## Homo sapiens CD1C (T-cell surface glycoprotein CD1c)

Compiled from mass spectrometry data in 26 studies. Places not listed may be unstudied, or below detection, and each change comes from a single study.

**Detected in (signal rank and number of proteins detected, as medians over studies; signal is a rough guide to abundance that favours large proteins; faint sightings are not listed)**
- monocyte-derived dendritic cells  #990 of 2100 (1 study)
- CD4+ T cells  #2200 of 7700 (1 study)
- iPSC-derived microglia  #2600 of 6700 (2 studies, 1900 to 3300)
- MOLT-4 cells  #3000 of 6100 (1 study)
- monocyte-derived mature dendritic cells  #2500 of 3900 (1 study)
- skin  #2700 of 4300 (2 studies, 2200 to 3200)
- monocyte-derived mature dendritic cells (Homo sapiens with Human alphaherpesvirus 1)  #2600 of 3900 (1 study)
- mature monocyte-derived dendritic cells (Homo sapiens with human herpesvirus 2)  #2600 of 3800 (1 study)
- monocyte-derived mature dendritic cells (Homo sapiens with Human alphaherpesvirus 2)  #2600 of 3900 (1 study)
- Jurkat cells  #4100 of 7500 (5 studies, 2100 to 5900)
- brain  #4300 of 6300 (1 study)
- iPSC-derived macrophages  #5900 of 9100 (1 study)

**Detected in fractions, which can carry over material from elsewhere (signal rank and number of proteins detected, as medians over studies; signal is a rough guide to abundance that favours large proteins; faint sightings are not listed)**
- B cells, cell surface  #38 of 380 (1 study)
- B cells, cell surface (Homo sapiens with Human gammaherpesvirus 4)  #81 of 410 (1 study)
- Jurkat cells, extracellular vesicles  #680 of 3600 (1 study)
- P493-6 cells, membranes  #690 of 2700 (1 study)

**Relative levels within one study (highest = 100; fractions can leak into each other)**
- EBV B lymphoblastoid cells cell surface 100
- COG-LL-317 cells 100, PF-382 cells 86, MOLT-3 cells 65, Jurkat cells 62, down to BE-13 cells 2

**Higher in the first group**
- activation for 18 h vs unstimulated, in human Jurkat T cells: 1.8-fold (n=3)
- 2 days after wounding vs 1 day after wounding, in full-thickness skin biopsies from leg wounds of healthy older adults: 1.9-fold (n=14)
- 7 days after wounding vs 1 day after wounding, in full-thickness skin biopsies from leg wounds of healthy older adults: 1.5-fold (n=14)

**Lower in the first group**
- EBV infection (2 days) vs uninfected, in primary B cells isolated from human peripheral blood and cultured: 1.8-fold (n=3)
- EBV infection (4 days) vs uninfected, in primary B cells isolated from human peripheral blood and cultured: 3.4-fold (n=3)
- EBV infection (7 days) vs uninfected, in primary B cells isolated from human peripheral blood and cultured: 6.7-fold (n=3)
- EBV infection (14 days) vs uninfected, in primary B cells isolated from human peripheral blood and cultured: 22-fold (n=3)
- EBV infection (28 days) vs uninfected, in primary B cells isolated from human peripheral blood and cultured: 23-fold (n=3)
- squamous cell carcinoma vs adenocarcinoma, in early-stage non-small cell lung cancer tumours: 1.5-fold (n=32)
- large cell carcinoma vs adenocarcinoma, in early-stage non-small cell lung cancer tumours: 1.4-fold (n=22)
- large cell neuroendocrine carcinoma vs adenocarcinoma, in early-stage non-small cell lung cancer tumours: 1.7-fold (n=10)
- CAF-induced MDSC vs immature dendritic cells, in monocyte-derived myeloid cells from healthy human blood donors: quantified only in Immature DC (n=3)

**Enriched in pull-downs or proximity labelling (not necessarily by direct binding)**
- EV RNA-tagged pull-down vs control, 5 h co-incubation, in RNA-binding protein pull-downs from human Jurkat T cells co-incubated with EVs from RBE cells: quantified only in EV RNA 5 h (n=3)

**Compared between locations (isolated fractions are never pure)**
- 100,000 g pellet vs 10,000 g pellet, in extracellular vesicles from conditioned medium of human Jurkat cells: 2.6-fold higher (n=3)
- RS4;11 B-ALL cells vs EBV B lymphoblastoid cells, in Homo sapiens cell surface: quantified only in EBV B cells (n=3)